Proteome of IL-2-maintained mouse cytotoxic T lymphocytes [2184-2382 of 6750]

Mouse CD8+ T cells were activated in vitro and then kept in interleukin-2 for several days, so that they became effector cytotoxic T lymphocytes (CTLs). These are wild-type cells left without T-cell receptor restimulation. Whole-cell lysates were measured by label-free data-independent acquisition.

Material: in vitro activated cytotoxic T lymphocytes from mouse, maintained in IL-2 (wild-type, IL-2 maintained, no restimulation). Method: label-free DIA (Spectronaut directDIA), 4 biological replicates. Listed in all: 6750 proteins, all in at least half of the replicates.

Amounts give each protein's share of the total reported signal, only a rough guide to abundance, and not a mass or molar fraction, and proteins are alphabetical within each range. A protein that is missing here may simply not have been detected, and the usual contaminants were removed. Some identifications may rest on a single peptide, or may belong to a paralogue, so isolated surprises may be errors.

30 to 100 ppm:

| gene name | protein |
| --- | --- |
| Aamp | Angio-associated migratory cell protein |
| Acot9 | Acyl-coenzyme A thioesterase 9, mitochondrial |
| Actl6b | Actin-like protein 6B |
| Actn2 | Alpha-actinin-2 |
| Adar | Double-stranded RNA-specific adenosine deaminase |
| Ak4 | Adenylate kinase 4, mitochondrial |
| Alg5 | Dolichyl-phosphate beta-glucosyltransferase |
| Alkbh5 | RNA demethylase ALKBH5 |
| Ap3m1 | AP-3 complex subunit mu-1 |
| Arfip1 | Arfaptin-1 |
| Arhgap15 | Rho GTPase-activating protein 15 |
| Asrgl1 | Isoaspartyl peptidase/L-asparaginase |
| Atad1 | Outer mitochondrial transmembrane helix translocase |
| Atg3 | Ubiquitin-like-conjugating enzyme ATG3 |
| Bak1 | Bcl-2 homologous antagonist/killer |
| Camk2g | Calcium/calmodulin-dependent protein kinase type II subunit gamma |
| Carm1 | Histone-arginine methyltransferase CARM1 |
| Cd2bp2 | CD2 antigen cytoplasmic tail-binding protein 2 |
| Cd5 | T-cell surface glycoprotein CD5 |
| Cdc40 | Pre-mRNA-processing factor 17 |
| Cdca8 | Borealin |
| Cdk5rap3 | CDK5 regulatory subunit-associated protein 3 |
| Cenpv | Centromere protein V |
| Cert1 | Ceramide transfer protein |
| Cggbp1 | CGG triplet repeat-binding protein 1 |
| Chd7 | Chromodomain-helicase-DNA-binding protein 7 |
| Ciapin1 | Anamorsin |
| Cisd2 | CDGSH iron-sulfur domain-containing protein 2 |
| Cpox | Oxygen-dependent coproporphyrinogen-III oxidase, mitochondrial |
| Crtam | Cytotoxic and regulatory T-cell molecule |
| Csrp1 | Cysteine and glycine-rich protein 1 |
| Ctcf | Transcriptional repressor CTCF |
| Ctla2a | Protein CTLA-2-alpha |
| Cul5 | Cullin-5 |
| Cyp20a1 | Cytochrome P450 20A1 |
| Dcaf13 | DDB1- and CUL4-associated factor 13 |
| Derl1 | Derlin-1 |
| Dhodh | Dihydroorotate dehydrogenase (quinone), mitochondrial |
| Dhrs1 | Dehydrogenase/reductase SDR family member 1 |
| Dhrs4 | Dehydrogenase/reductase SDR family member 4 |
| Dhx8 | ATP-dependent RNA helicase DHX8 |
| Dip2b | Disco-interacting protein 2 homolog B |
| Dlgap5 | Disks large-associated protein 5 |
| Dtymk | Thymidylate kinase |
| Echs1 | Enoyl-CoA hydratase, mitochondrial |
| Eif2b1 | Translation initiation factor eIF2B subunit alpha |
| Epb41l2 | Band 4.1-like protein 2 |
| Eri1 | 3'-5' exoribonuclease 1 |
| Exoc4 | Exocyst complex component 4 |
| Exosc1 | Exosome complex component CSL4 |
| Exosc3 | Exosome complex component RRP40 |
| Exosc7 | Exosome complex exonuclease RRP42 |
| Fermt1 | Fermitin family homolog 1 |
| Gale | UDP-glucose 4-epimerase |
| Galnt7 | N-acetylgalactosaminyltransferase 7 |
| Gltp | Glycolipid transfer protein |
| Gmip | GEM-interacting protein |
| Gmppa | Mannose-1-phosphate guanylyltransferase regulatory subunit alpha |
| Gmpr2 | GMP reductase 2 |
| Gtf2b | Transcription initiation factor IIB |
| Gyg1 | Glycogenin-1 |
| Helz2 | 3'-5' exoribonuclease HELZ2 |
| Iap | IgE-binding protein |
| Ifitm3 | Interferon-induced transmembrane protein 3 |
| Igbp1 | Immunoglobulin-binding protein 1 |
| Ints3 | Integrator complex subunit 3 |
| Kif20a | Kinesin-like protein KIF20A |
| Klf13 | Krueppel-like factor 13 |
| Lig3 | DNA ligase 3 |
| Lsm12 | Protein LSM12 |
| Lsm3 | U6 snRNA-associated Sm-like protein LSm3 |
| Lsm7 | U6 snRNA-associated Sm-like protein LSm7 |
| Luc7l | Putative RNA-binding protein Luc7-like 1 |
| Lzic | Protein LZIC |
| Mad1l1 | Mitotic spindle assembly checkpoint protein MAD1 |
| Morf4l1 | Mortality factor 4-like protein 1 |
| Mpi | Mannose-6-phosphate isomerase |
| Mtf2 | Metal-response element-binding transcription factor 2 |
| Myo1c | Unconventional myosin-Ic |
| Napsa | Napsin-A |
| Ncapd3 | Condensin-2 complex subunit D3 |
| Ndrg2 | Protein NDRG2 |
| Ndufa10 | NADH dehydrogenase [ubiquinone] 1 alpha subcomplex subunit 10, mitochondrial |
| Ndufa8 | NADH dehydrogenase [ubiquinone] 1 alpha subcomplex subunit 8 |
| Ndufs3 | NADH dehydrogenase [ubiquinone] iron-sulfur protein 3, mitochondrial |
| Nop9 | Nucleolar protein 9 |
| Nsa2 | Ribosome biogenesis protein NSA2 homolog |
| Nsun5 | 28S rRNA (cytosine-C(5))-methyltransferase |
| Nt5c2 | Cytosolic purine 5'-nucleotidase |
| Nt5c3a | Cytosolic 5'-nucleotidase 3A |
| Ntan1 | Protein N-terminal asparagine amidohydrolase |
| Nucks1 | Nuclear ubiquitous casein and cyclin-dependent kinase substrate 1 |
| Nup58 | Nucleoporin p58/p45 |
| Orc1 | Origin recognition complex subunit 1 |
| Paf1 | RNA polymerase II-associated factor 1 homolog |
| Pals2 | Protein PALS2 |
| Parvg | Gamma-parvin |
| Pdxk | Pyridoxal kinase |
| Pgm3 | Phosphoacetylglucosamine mutase |
| Phf6 | PHD finger protein 6 |
| Pigt | GPI-anchor transamidase component PIGT |
| Pik3cg | Phosphatidylinositol 4,5-bisphosphate 3-kinase catalytic subunit gamma isoform |
| Pin1 | Peptidyl-prolyl cis-trans isomerase NIMA-interacting 1 |
| Pin4 | Peptidyl-prolyl cis-trans isomerase NIMA-interacting 4 |
| Plpbp | Pyridoxal phosphate homeostasis protein |
| Pmvk | Phosphomevalonate kinase |
| Pnpt1 | Polyribonucleotide nucleotidyltransferase 1, mitochondrial |
| Ppie | Peptidyl-prolyl cis-trans isomerase E |
| Ppil4 | Peptidyl-prolyl cis-trans isomerase-like 4 |
| Ppp2r5c | Serine/threonine-protein phosphatase 2A 56 kDa regulatory subunit gamma isoform |
| Ppp4r2 | Serine/threonine-protein phosphatase 4 regulatory subunit 2 |
| Prex1 | Phosphatidylinositol 3,4,5-trisphosphate-dependent Rac exchanger 1 protein |
| Prim2 | DNA primase large subunit |
| Prps2 | Ribose-phosphate pyrophosphokinase 2 |
| Prpsap1 | Phosphoribosyl pyrophosphate synthase-associated protein 1 |
| Prrc1 | Protein PRRC1 |
| Psmf1 | Proteasome inhibitor PI31 subunit |
| Ptcd3 | Small ribosomal subunit protein mS39 |
| Ptms | Parathymosin |
| Rab8b | Ras-related protein Rab-8B |
| Ranbp9 | Ran-binding protein 9 |
| Rasgrp2 | RAS guanyl-releasing protein 2 |
| Rbbp5 | Retinoblastoma-binding protein 5 |
| Rbm26 | RNA-binding protein 26 |
| Rbmxl1 | RNA binding motif protein, X-linked-like-1 |
| Reep5 | Receptor expression-enhancing protein 5 |
| Rer1 | Protein RER1 |
| Rftn1 | Raftlin |
| Rpap1 | RNA polymerase II-associated protein 1 |
| Rpap3 | RNA polymerase II-associated protein 3 |
| Rtf1 | RNA polymerase-associated protein RTF1 homolog |
| Scd2 | Stearoyl-CoA desaturase 2 |
| Selenoh | Selenoprotein H |
| Sgpl1 | Sphingosine-1-phosphate lyase 1 |
| Sgta | Small glutamine-rich tetratricopeptide repeat-containing protein alpha |
| Sh3glb1 | Endophilin-B1 |
| Shcbp1 | SHC SH2 domain-binding protein 1 |
| Slc29a1 | Equilibrative nucleoside transporter 1 |
| Smndc1 | Survival of motor neuron-related-splicing factor 30 |
| Snrpc | U1 small nuclear ribonucleoprotein C |
| Snx9 | Sorting nexin-9 |
| Sptlc2 | Serine palmitoyltransferase 2 |
| Sqstm1 | Sequestosome-1 |
| Stim1 | Stromal interaction molecule 1 |
| Stub1 | E3 ubiquitin-protein ligase CHIP |
| Suz12 | Polycomb protein Suz12 |
| Tacc3 | Transforming acidic coiled-coil-containing protein 3 |
| Tapbpl | Tapasin-related protein |
| Thoc6 | THO complex subunit 6 homolog |
| Tial1 | Nucleolysin TIAR |
| Tra2a | Transformer-2 protein homolog alpha |
| Trafd1 | TRAF-type zinc finger domain-containing protein 1 |
| Tubg1 | Tubulin gamma-1 chain |
| Tyms | Thymidylate synthase |
| Usp3 | Ubiquitin carboxyl-terminal hydrolase 3 |
| Vps26a | Vacuolar protein sorting-associated protein 26A |
| Wdr4 | tRNA (guanine-N(7)-)-methyltransferase non-catalytic subunit WDR4 |
| Wdr44 | WD repeat-containing protein 44 |
| Wrnip1 | ATPase WRNIP1 |
| Wtap | Pre-mRNA-splicing regulator WTAP |
| Ythdf2 | YTH domain-containing family protein 2 |
| Zc3h18 | Zinc finger CCCH domain-containing protein 18 |

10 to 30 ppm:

| gene name | protein name |
| --- | --- |
| Arhgef7 | Rho guanine nucleotide exchange factor 7 |
| Bcl2 | Apoptosis regulator Bcl-2 |
| Bola2 | BolA-like protein 2 |
| Chuk | Inhibitor of nuclear factor kappa-B kinase subunit alpha |
| Clgn | Calmegin |
| Coasy | Bifunctional coenzyme A synthase |
| Creld2 | Protein disulfide isomerase Creld2 |
| Ctr9 | RNA polymerase-associated protein CTR9 homolog |
| Ddi2 | Protein DDI1 homolog 2 |
| Dgka | Diacylglycerol kinase alpha |
| Dtx3l | E3 ubiquitin-protein ligase DTX3L |
| Faf2 | FAS-associated factor 2 |
| Fcho1 | F-BAR domain only protein 1 |
| Mesd | LRP chaperone MESD |
| Mrpl39 | Large ribosomal subunit protein mL39 |
| Osbp | Oxysterol-binding protein 1 |
| Polr1g | DNA-directed RNA polymerase I subunit RPA34 |
| Polr2d | DNA-directed RNA polymerase II subunit RPB4 |
| Ppan | Suppressor of SWI4 1 homolog |
| Rab3gap1 | Rab3 GTPase-activating protein catalytic subunit |
| Rab4b | Ras-related protein Rab-4B |
| Rbm27 | RNA-binding protein 27 |
| Slc1a4 | Neutral amino acid transporter A |
| Sra1 | Steroid receptor RNA activator 1 |
| Srp14 | Signal recognition particle 14 kDa protein |
| Ssbp1 | Single-stranded DNA-binding protein, mitochondrial |
| Stk17b | Serine/threonine-protein kinase 17B |
| Tmed7 | Transmembrane emp24 domain-containing protein 7 |
| Tmem214 | Transmembrane protein 214 |
| Trappc3 | Trafficking protein particle complex subunit 3 |
| Txndc12 | Thioredoxin domain-containing protein 12 |
| Ubfd1 | Ubiquitin domain-containing protein UBFD1 |
| Wdr33 | pre-mRNA 3' end processing protein WDR33 |
| Wdr74 | WD repeat-containing protein 74 |
| Zmym2 | Zinc finger MYM-type protein 2 |
| Znf593 | Zinc finger protein 593 |
| Zxdc | Zinc finger protein ZXDC |